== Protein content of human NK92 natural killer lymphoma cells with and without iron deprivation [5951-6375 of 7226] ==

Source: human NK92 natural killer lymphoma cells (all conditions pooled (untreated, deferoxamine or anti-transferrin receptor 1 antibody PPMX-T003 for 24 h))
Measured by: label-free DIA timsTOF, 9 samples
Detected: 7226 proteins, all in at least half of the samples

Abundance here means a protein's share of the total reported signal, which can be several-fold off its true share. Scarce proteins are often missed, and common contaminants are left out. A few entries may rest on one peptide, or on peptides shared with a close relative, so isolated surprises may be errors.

DAG1 [Q14118]: 12 ppm; KCTD2 [Q14681]: 12 ppm; NDOR1 [Q9UHB4]: 12 ppm; OXNAD1 [Q96HP4]: 12 ppm; SNAPC5 [O75971]: 12 ppm; MEX3C [Q5U5Q3]: 12 ppm; ALKBH6 [Q3KRA9]: 12 ppm; HEG1 [Q9ULI3]: 12 ppm; USP18 [Q9UMW8]: 12 ppm, detected in 8 of 9; FAM234A [Q9H0X4]: 12 ppm.
MGAT2 [Q10469]: 12 ppm; REX1BD [Q96EN9]: 12 ppm, detected in 8 of 9; cDNA FLJ57465 (B4E0T1): 12 ppm; CEP131 [Q9UPN4]: 12 ppm; GDE1 [Q9NZC3]: 12 ppm; TSC1 [Q92574]: 12 ppm; KAT5 [Q92993]: 12 ppm; KXD1 [Q9BQD3]: 12 ppm; CHURC1-FNTB [B4DL54]: 12 ppm; TGFBR3 [Q03167]: 12 ppm.
GPBP1 [Q86WP2]: 12 ppm; SENP8 [Q96LD8]: 12 ppm; ELOVL5 [Q9NYP7]: 12 ppm; GOLGA4 [Q13439]: 12 ppm; AGGF1 [Q8N302]: 12 ppm; SENP1 [Q9P0U3]: 12 ppm; ING1 [Q9UK53]: 12 ppm; STOML1 [Q9UBI4]: 12 ppm; MBOAT7 [Q96N66]: 12 ppm; CDK17 [Q00537]: 12 ppm.
LMO4 [P61968]: 12 ppm; AGAP1 [E7EUN2]: 12 ppm; AGO3 [Q9H9G7]: 12 ppm; NKAP [Q8N5F7]: 12 ppm; RcNIP30 (Q2VIL1): 12 ppm, detected in 5 of 9; ARMC5 [Q96C12]: 12 ppm; ZNF609 [O15014]: 12 ppm; LYRM2 [Q9NU23]: 12 ppm, detected in 8 of 9; TAF1A [Q5JRA7]: 12 ppm; TRAPPC3 [O43617]: 12 ppm, detected in 7 of 9.
ATG2B [Q96BY7]: 12 ppm; FRRS1 [Q6ZNA5]: 12 ppm; TIGIT [Q495A1]: 12 ppm; C10orf118 [Q496Y1]: 12 ppm; CLASRP [Q8N2M8]: 12 ppm; TMEM106B [Q9NUM4]: 12 ppm; SZRD1 [Q7Z422]: 12 ppm; FER [P16591]: 12 ppm, detected in 8 of 9; ABCD4 [O14678]: 12 ppm; RNPC3 [Q96LT9]: 12 ppm.
PPIP5K1 [Q6PFW1]: 12 ppm; OGG1 [O15527]: 12 ppm; EVI2B [P34910]: 12 ppm; CMTR2 [Q8IYT2]: 12 ppm; MED9 [Q9NWA0]: 12 ppm; BCAS4 [A0A804CEY2]: 12 ppm; POFUT2 [Q9Y2G5]: 12 ppm; FHIP1B [Q8N612]: 12 ppm; GFOD2 [Q3B7J2]: 12 ppm; ARL2 [P36404]: 12 ppm.
FCF1 [Q9Y324]: 12 ppm; ABL2 [P42684]: 12 ppm; NUCB1 [Q02818]: 12 ppm; PGM3 [O95394]: 12 ppm; VPS37A [Q8NEZ2]: 12 ppm; CCRL2 [O00421]: 12 ppm; MLX [Q9UH92]: 12 ppm; RASSF4 [Q9H2L5]: 11 ppm; GEN1 [Q17RS7]: 11 ppm; ZDHHC4 [Q9NPG8]: 11 ppm.
PPP6R2 [O75170]: 11 ppm; DEPDC5 [O75140]: 11 ppm; KDM1B [Q8NB78]: 11 ppm; Ubiquitin-like modifier-activating enzyme 1 (B4DDE4): 11 ppm, detected in 8 of 9; ZNF630 [Q2M218]: 11 ppm, detected in 8 of 9; PCNT [O95613]: 11 ppm; CLK1 [P49759]: 11 ppm; HTRA2 [O43464]: 11 ppm, detected in 7 of 9; PUSL1 [Q8N0Z8]: 11 ppm; NSUN4 [Q96CB9]: 11 ppm.
PARD3B [Q8TEW8]: 11 ppm, detected in 6 of 9; GRPEL2 [Q8TAA5]: 11 ppm; AACS [Q86V21]: 11 ppm; GRK6 [Q96AD6]: 11 ppm; PITPNC1 [Q9UKF7]: 11 ppm, detected in 7 of 9; PAIP2 [Q9BPZ3]: 11 ppm; FAM168B [A1KXE4]: 11 ppm; SLC35B3 [Q9H1N7]: 11 ppm; CENPL [Q8N0S6]: 11 ppm; CD47 [Q08722]: 11 ppm.
Eukaryotic initiation factor 4A-I (B4DKP9): 11 ppm; GNB3 [P16520]: 11 ppm, detected in 5 of 9; CCPG1 [Q9ULG6]: 11 ppm, detected in 6 of 9; TAGLN3 [Q9UI15]: 11 ppm, detected in 8 of 9; STARD3 [Q14849]: 11 ppm; SERGEF [Q9UGK8]: 11 ppm; GPCPD1 [Q9NPB8]: 11 ppm; ING3 [Q9NXR8]: 11 ppm, detected in 8 of 9; SNIP1 [Q8TAD8]: 11 ppm; NUBPL [Q8TB37]: 11 ppm.
cDNA FLJ54770, highly similar to DNA-directed RNA polymerase I-associated factor 53 kDa subunit (B4E005): 11 ppm; cDNA FLJ10835 fis, clone NT2RP4001210 (Q9NVB0): 11 ppm, detected in 8 of 9; PLCL2 [Q9UPR0]: 11 ppm; ARID4A [P29374]: 11 ppm; MRPL33 [O75394]: 11 ppm, detected in 8 of 9; FIGNL1 [Q6PIW4]: 11 ppm; KCTD7 [Q96MP8]: 11 ppm; BTBD9 [Q96Q07]: 11 ppm; DDX11 [H0YGL4]: 11 ppm, detected in 7 of 9; LMBRD1 [Q9NUN5]: 11 ppm.
TRAK2 [O60296]: 11 ppm; CEP120 [Q8N960]: 11 ppm; COPRS [Q9NQ92]: 11 ppm, detected in 7 of 9; HDDC3 [Q8N4P3]: 11 ppm; MYSM1 [Q5VVJ2]: 11 ppm; RNF34 [Q969K3]: 11 ppm; THAP4 [Q8WY91]: 11 ppm; RABL3 [Q5HYI8]: 11 ppm; C1orf43 [Q9BWL3]: 11 ppm; LIPA [P38571]: 11 ppm.
RBM23 [Q86U06]: 11 ppm; CMC2 [H3BNN8]: 11 ppm; RBKS [Q9H477]: 11 ppm; PKP2 [B8QGS9]: 11 ppm, detected in 8 of 9; VHL [P40337]: 11 ppm; CNOT2 [Q9NZN8]: 11 ppm; Actin-like protein 3 (B4E1U3): 11 ppm, detected in 8 of 9; SLC25A16 [P16260]: 11 ppm; ACBD5 [Q5T8D3]: 11 ppm; NUDT9 [Q9BW91]: 11 ppm.
CEP44 [Q9C0F1]: 11 ppm; SLC39A10 [Q9ULF5]: 11 ppm; CFLAR [O15519]: 11 ppm; PDSS1 [Q5T2R2]: 11 ppm, detected in 8 of 9; GLCE [O94923]: 11 ppm; BACC1 [Q8IXM2]: 11 ppm; GTF2I [A0A1W6S962]: 11 ppm; CPS1 [P31327]: 11 ppm; STX10 [O60499]: 11 ppm; TMEM59 [Q9BXS4]: 11 ppm.
CD58 [P19256]: 11 ppm; SLC25A25 [A0A804HLB0]: 11 ppm; TMED1 [Q13445]: 11 ppm; HECTD4 [A0A804HJX8]: 11 ppm; CEP20 [Q96NB1]: 11 ppm; POLR3H [F8WDV1]: 11 ppm; RFFL [Q8WZ73]: 11 ppm; FBH1 [Q8NFZ0]: 11 ppm; EVI2A [P22794]: 11 ppm, detected in 8 of 9; PEA15 [Q15121]: 11 ppm.
DCAF4 [Q8WV16]: 11 ppm; MRPL52 [Q86TS9]: 11 ppm; RPAP2 [Q8IXW5]: 11 ppm; MRFAP1L2 [B2RBV5]: 11 ppm, detected in 8 of 9; FLT3LG [P49771]: 11 ppm; TEDC1 [Q86SX3]: 11 ppm, detected in 7 of 9; TYK2 [P29597]: 11 ppm; CEP170 [Q5SW79]: 11 ppm; CHST14 [Q8NCH0]: 11 ppm, detected in 8 of 9; CPSF4 [O95639]: 11 ppm.
BCOR [Q6W2J9]: 11 ppm; RCBTB1 [Q8NDN9]: 11 ppm; USP25 [Q9UHP3]: 11 ppm; TMEM104 [Q8NE00]: 11 ppm, detected in 8 of 9; CFAP410 [O43822]: 11 ppm; STBD1 [O95210]: 11 ppm; DKFZp686M24218 [Q6MZX7]: 11 ppm; TRIM4 [Q9C037]: 11 ppm; OTUD5 [Q96G74]: 11 ppm, detected in 8 of 9; HMGN4 [O00479]: 11 ppm, detected in 6 of 9.
Deoxyribonuclease-2-alpha (C0LQF2): 11 ppm; NAXD [A0A7P0T906]: 11 ppm; EPHX2 [P34913]: 11 ppm, detected in 6 of 9; WSB1 [Q9Y6I7]: 11 ppm, detected in 8 of 9; CEP78 [Q5JTW2]: 11 ppm; TAB2 [Q9NYJ8]: 11 ppm; RELT [Q969Z4]: 11 ppm; XXYLT1 [Q8NBI6]: 11 ppm; NKAPD1 [Q6ZUT1]: 11 ppm; LRIG2 [O94898]: 11 ppm.
UCK1 [Q9HA47]: 11 ppm; SLC52A2 [Q9HAB3]: 11 ppm, detected in 8 of 9; PYROXD1 [Q8WU10]: 11 ppm; WDSUB1 [Q8N9V3]: 11 ppm; ISCA2 [Q86U28]: 11 ppm; MIS18A [Q9NYP9]: 11 ppm; CCHCR1 [Q8TD31]: 11 ppm; DGKD [Q16760]: 11 ppm; CEP128 [Q6ZU80]: 11 ppm, detected in 7 of 9; CD6 [P30203]: 11 ppm.
SOS1 [Q07889]: 11 ppm; MED13 [Q9UHV7]: 11 ppm; NUDT4 [Q9NZJ9]: 11 ppm, detected in 6 of 9; IGFBP7 [Q16270]: 11 ppm; MTA1 protein (Q9BRL8): 10 ppm, detected in 8 of 9; HEATR5A [Q86XA9]: 10 ppm; NEURL4 [Q96JN8]: 10 ppm; FBXL8 [Q96CD0]: 10 ppm; COX11 [Q9Y6N1]: 10 ppm; TRAPPC14 [Q8WVR3]: 10 ppm.
DNAJB2 [P25686]: 10 ppm; CDC26 [Q8NHZ8]: 10 ppm; MED7 [O43513]: 10 ppm, detected in 6 of 9; SPPL3 [Q8TCT6]: 10 ppm; DOP1A [Q5JWR5]: 10 ppm; ZNF200 [P98182]: 10 ppm; FSAF1 [Q8NDD1]: 10 ppm; ERCC6 [Q03468]: 10 ppm, detected in 8 of 9; NET1 [Q7Z628]: 10 ppm; HLA-DMB [P28068]: 10 ppm.
ANLN [Q9NQW6]: 10 ppm; TP53BP2 [Q13625]: 10 ppm; UHRF2 [Q96PU4]: 10 ppm; DLG5 [Q8TDM6]: 10 ppm; SNRNP27 [Q8WVK2]: 10 ppm; TAOK1 [Q7L7X3]: 10 ppm, detected in 8 of 9; BMF [Q96LC9]: 10 ppm; CFHR1 [Q03591]: 10 ppm, detected in 7 of 9; HELQ [Q8TDG4]: 10 ppm; KDELR2 [P33947]: 10 ppm, detected in 8 of 9.
MYBL2 [P10244]: 10 ppm, detected in 7 of 9; CCNF [P41002]: 10 ppm; RNF5 [Q99942]: 10 ppm; Matrix metalloproteinase-9 (B7Z507): 10 ppm, detected in 8 of 9; PRDM16 [Q9HAZ2]: 10 ppm, detected in 6 of 9; S100A6 [P06703]: 10 ppm, detected in 7 of 9; UBL7 [Q96S82]: 10 ppm; NPHP4 [O75161]: 10 ppm; COQ6 [Q9Y2Z9]: 10 ppm; SERINC3 [Q13530]: 10 ppm, detected in 8 of 9.
ZNF460 [Q14592]: 10 ppm; NAPB [Q9H115]: 10 ppm; MRPS12 [O15235]: 10 ppm; SMPD2 [O60906]: 10 ppm, detected in 8 of 9; MED31 [Q9Y3C7]: 10 ppm; EEF1A [Q14222]: 10 ppm, detected in 8 of 9; AGTRAP [Q6RW13]: 10 ppm; SUDS3 [Q9H7L9]: 10 ppm; KLF12 [Q9Y4X4]: 10 ppm; PTCD2 [Q8WV60]: 10 ppm.
MAP2K5 [Q13163]: 10 ppm; NCOA2 [Q15596]: 10 ppm; TAFAZZIN [Q16635]: 10 ppm; NR1H2 [P55055]: 10 ppm; ENDOG [Q14249]: 10 ppm; LRRFIP2 [A0A1S5UZ17]: 10 ppm; TEX19 [Q8NA77]: 10 ppm, detected in 8 of 9; NPRL2 [Q8WTW4]: 10 ppm; SLC33A1 [O00400]: 10 ppm; SLC29A3 [Q9BZD2]: 10 ppm.
MYO9A [B2RTY4]: 10 ppm; TRAPPC6B [Q86SZ2]: 10 ppm; NOCT [Q9UK39]: 10 ppm; SKIL [P12757]: 10 ppm; SWI5 [V9GYD7]: 10 ppm, detected in 8 of 9; PDLIM5 [Q96HC4]: 10 ppm; ZER1 [Q7Z7L7]: 10 ppm, detected in 8 of 9; F2R [P25116]: 10 ppm; FBXO33 [Q7Z6M2]: 10 ppm; ETHE1 [O95571]: 10 ppm.
ZFAND5 [O76080]: 10 ppm; BIVM-ERCC5 [A0A1W2PS85]: 10 ppm; BRME1 [Q0VDD7]: 10 ppm; MTERF1 [Q99551]: 10 ppm; LRRC20 [Q8TCA0]: 10 ppm; MINDY3 [Q9H8M7]: 10 ppm, detected in 8 of 9; RGP1 [Q92546]: 10 ppm, detected in 8 of 9; NDST2 [P52849]: 10 ppm; Nuclear pore complex protein Nup93 (A8K897): 10 ppm, detected in 8 of 9; TMEM256 [Q8N2U0]: 10 ppm, detected in 8 of 9.
SPATS2L [Q9NUQ6]: 10 ppm; FBXW2 [Q9UKT8]: 10 ppm; C2 [P06681]: 10 ppm; BRMS1L [Q5PSV4]: 10 ppm, detected in 8 of 9; METTL21A [Q8WXB1]: 10 ppm, detected in 8 of 9; CRACR2A [Q9BSW2]: 10 ppm; SLC25A53 [Q5H9E4]: 10 ppm; TOX [O94900]: 10 ppm; ZNF384 [Q8TF68]: 10 ppm; CANT1 [Q8WVQ1]: 10 ppm.
RASGRP1 [O95267]: 10 ppm; DNAJC6 [O75061]: 10 ppm; cDNA FLJ42130 fis, clone TESTI2014716, highly similar to G-rich sequence factor 1 (B3KW50): 10 ppm, detected in 8 of 9; GOLGA1 [Q92805]: 10 ppm; TRAF3 [Q13114]: 9.9 ppm; PPP1R13L [Q8WUF5]: 9.9 ppm; CTH [P32929]: 9.9 ppm; UBE3B [Q7Z3V4]: 9.9 ppm; USP42 [Q9H9J4]: 9.9 ppm; SCCPDH [Q8NBX0]: 9.9 ppm.
PHF23 [Q9BUL5]: 9.9 ppm, detected in 7 of 9; NAT14 [Q8WUY8]: 9.9 ppm, detected in 8 of 9; FKRP [Q9H9S5]: 9.9 ppm, detected in 8 of 9; AKIRIN2 [Q53H80]: 9.9 ppm; NT5DC3 [Q86UY8]: 9.9 ppm; ZNF292 [O60281]: 9.9 ppm; AP5M1 [Q9H0R1]: 9.9 ppm; NFIL3 [Q16649]: 9.9 ppm; CNNM4 [Q6P4Q7]: 9.9 ppm; NADK [O95544]: 9.9 ppm, detected in 8 of 9.
ANO6 [Q4KMQ2]: 9.9 ppm; ATRN [O75882]: 9.9 ppm, detected in 8 of 9; ZNF430 [Q9H8G1]: 9.8 ppm; LUZP1 [Q86V48]: 9.8 ppm; TNRC6C [Q9HCJ0]: 9.8 ppm, detected in 8 of 9; DDX60 [Q8IY21]: 9.8 ppm; TLN2 [Q9Y4G6]: 9.8 ppm; MED29 [Q9NX70]: 9.8 ppm; HAUS2 [Q9NVX0]: 9.8 ppm; ESCO2 [Q56NI9]: 9.8 ppm.
FBXO30 [Q8TB52]: 9.8 ppm; PDE3B [Q13370]: 9.8 ppm; SNAPC3 [Q92966]: 9.8 ppm; KAT6A [Q92794]: 9.8 ppm; ZNF689 [Q96CS4]: 9.8 ppm; PAGR1 [Q9BTK6]: 9.8 ppm; CLIP4 [Q8N3C7]: 9.8 ppm; PLAGL2 [Q9UPG8]: 9.8 ppm; SMYD4 [Q8IYR2]: 9.7 ppm; PABIR2 [G1UD79]: 9.7 ppm.
MRPL58 [Q14197]: 9.7 ppm; ZNF324 [O75467]: 9.7 ppm; MTRF1L [Q9UGC7]: 9.7 ppm; FBRS [J3KNZ9]: 9.7 ppm; GFER [P55789]: 9.7 ppm; DTX2 [Q86UW9]: 9.7 ppm; KLHL9 [Q9P2J3]: 9.7 ppm; cDNA FLJ53610, highly similar to Mitochondrial folate transporter/carrier (B4DUQ5): 9.7 ppm, detected in 7 of 9; C1R [P00736]: 9.7 ppm; MAPKBP1 [O60336]: 9.7 ppm.
GABARAPL1 [Q9H0R8]: 9.7 ppm, detected in 6 of 9; NPAT [Q14207]: 9.6 ppm; DMAC1 [Q96GE9]: 9.6 ppm, detected in 8 of 9; PHKB [Q93100]: 9.6 ppm; SELENOT [P62341]: 9.6 ppm; SLC35B2 [Q8TB61]: 9.6 ppm, detected in 7 of 9; TCEANC2 [Q96MN5]: 9.6 ppm, detected in 7 of 9; NCBP2AS2 [Q69YL0]: 9.6 ppm; AMD1 [P17707]: 9.6 ppm, detected in 8 of 9; TMEM222 [Q9H0R3]: 9.6 ppm, detected in 8 of 9.
CEP192 [Q8TEP8]: 9.6 ppm; CFAP97 [Q9P2B7]: 9.6 ppm, detected in 6 of 9; ZNF121 [P58317]: 9.6 ppm; TRAF7 [Q6Q0C0]: 9.6 ppm; LARP1B [Q659C4]: 9.6 ppm; CHMP3 [Q9Y3E7]: 9.6 ppm, detected in 8 of 9; ACSF2 [Q96CM8]: 9.6 ppm; INPP5B [P32019]: 9.6 ppm; FDX1 [P10109]: 9.6 ppm, detected in 7 of 9; NBR1 [Q14596]: 9.6 ppm, detected in 8 of 9.
FCHO1 [O14526]: 9.6 ppm; C4BPB [P20851]: 9.5 ppm; ARL5A [Q9Y689]: 9.5 ppm; IFT46 [E9PR06]: 9.5 ppm; LRFN1 [Q9P244]: 9.5 ppm; ZNF655 [Q8N720]: 9.5 ppm; PHF12 [Q96QT6]: 9.5 ppm; TMEM185A/TMEM185B [Q8NFB2]: 9.5 ppm, detected in 7 of 9; KDM6A [O15550]: 9.5 ppm; MTFR1L [Q9H019]: 9.5 ppm, detected in 8 of 9.
CRTC3 [Q6UUV7]: 9.5 ppm; LRP8 [A0A590UJ98]: 9.5 ppm; TMEM106C [Q9BVX2]: 9.5 ppm, detected in 8 of 9; R3HCC1L [Q7Z5L2]: 9.5 ppm; RPUSD1 [Q9UJJ7]: 9.5 ppm; CC2D1B [H0Y517]: 9.4 ppm; LMBRD2 [Q68DH5]: 9.4 ppm; SENP5 [Q96HI0]: 9.4 ppm; CLN3 [Q13286]: 9.4 ppm; ACOX3 [O15254]: 9.4 ppm.
SLC25A42 [Q86VD7]: 9.4 ppm; CLTCL1 [P53675]: 9.4 ppm, detected in 7 of 9; RBBP8 [Q99708]: 9.4 ppm; UQCC5 [Q8WVI0]: 9.4 ppm, detected in 8 of 9; TMCO6 [Q96DC7]: 9.4 ppm; DIPK2A [Q8NDZ4]: 9.4 ppm; ANKRD39 [Q53RE8]: 9.4 ppm; NSD1 [Q96L73]: 9.4 ppm; CDIN1 [Q9Y2V0]: 9.4 ppm; FAM20B [O75063]: 9.4 ppm.
GLRX2 [Q9NS18]: 9.4 ppm, detected in 8 of 9; SLC25A15 [Q9Y619]: 9.4 ppm; TOMM20 [Q15388]: 9.4 ppm; KLHDC3 [Q9BQ90]: 9.3 ppm; ATP5F1E/ATP5F1EP2 [P56381]: 9.3 ppm, detected in 5 of 9; EAF1 [Q96JC9]: 9.3 ppm; UPRT [Q96BW1]: 9.3 ppm; YIPF3 [Q9GZM5]: 9.3 ppm, detected in 8 of 9; COX19 [Q49B96]: 9.3 ppm; TMEM9B [Q9NQ34]: 9.3 ppm.
MAP4K5 [Q9Y4K4]: 9.3 ppm; HLA-DRB1 [P01911]: 9.3 ppm, detected in 7 of 9; VEZT [Q9HBM0]: 9.3 ppm; POLR2I [P36954]: 9.3 ppm; MYL1/MYL3 [P05976]: 9.3 ppm, detected in 8 of 9; FRMD8 [Q9BZ67]: 9.3 ppm; SCAI [Q8N9R8]: 9.3 ppm; NFAT5 [O94916]: 9.3 ppm; TLCD1 [Q96CP7]: 9.3 ppm, detected in 8 of 9; MGRN1 [O60291]: 9.3 ppm.
KIF1B [O60333]: 9.3 ppm; VMP1 [Q96GC9]: 9.3 ppm; BCAS3 [Q9H6U6]: 9.3 ppm; TMEM219 [Q86XT9]: 9.3 ppm; ATP8B2 [P98198]: 9.3 ppm; KLHDC10 [Q6PID8]: 9.2 ppm, detected in 8 of 9; EIF2AK3 [Q9NZJ5]: 9.2 ppm; LIAS [O43766]: 9.2 ppm, detected in 8 of 9; IFT81 [Q8WYA0]: 9.2 ppm; STARD4 [Q96DR4]: 9.2 ppm, detected in 8 of 9.
Mannosyltransferase (A0A087WZ62): 9.2 ppm; ORAI2 [Q96SN7]: 9.2 ppm; ATXN7L2 [A0A804HIT1]: 9.2 ppm, detected in 8 of 9; GREM2 [Q9H772]: 9.1 ppm; MRTFA [Q969V6]: 9.1 ppm; PTAR1 [Q7Z6K3]: 9.1 ppm; IKBKE [Q14164]: 9.1 ppm; ACTB [A0A2R8YEA7]: 9.1 ppm; ZNF823 [P16415]: 9.1 ppm, detected in 8 of 9; COQ3 [Q9NZJ6]: 9.1 ppm.
BEND3 [Q5T5X7]: 9.1 ppm; SLF2 [Q8IX21]: 9.1 ppm, detected in 8 of 9; TENT4A [Q5XG87]: 9.1 ppm, detected in 8 of 9; BAZ2A [Q9UIF9]: 9.1 ppm; DCAF17 [Q5H9S7]: 9.1 ppm, detected in 7 of 9.